## Bacteroides thetaiotaomicron BT_0329, Ketoisovalerate oxidoreductase subunit vorA

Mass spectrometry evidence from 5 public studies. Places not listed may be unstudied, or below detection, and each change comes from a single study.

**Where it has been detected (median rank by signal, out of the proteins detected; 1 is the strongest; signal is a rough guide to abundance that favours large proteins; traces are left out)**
  cultured cells (Bacteroides thetaiotaomicron with Agathobacter rectalis)  rank 180 of 2000 (1 study)
  cultured cells  rank 210 of 1900 (4 studies, 140 to 340)

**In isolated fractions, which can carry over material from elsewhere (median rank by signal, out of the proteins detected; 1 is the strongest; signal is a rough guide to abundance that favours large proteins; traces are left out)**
  cultured cells, membranes  rank 750 of 3200 (1 study)

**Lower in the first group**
  egg-white protein vs glucose as sole carbon source, in Bacteroides thetaiotaomicron VPI-5482 cultures in minimal medium: 2.6-fold (n=3)
  mucin vs glucose as sole carbon source, in Bacteroides thetaiotaomicron VPI-5482 cultures in minimal medium: 3.4-fold (n=3)
  soy protein vs glucose as sole carbon source, in Bacteroides thetaiotaomicron VPI-5482 cultures in minimal medium: 3.1-fold (n=3)
  yeast protein vs glucose as sole carbon source, in Bacteroides thetaiotaomicron VPI-5482 cultures in minimal medium: 3-fold (n=3)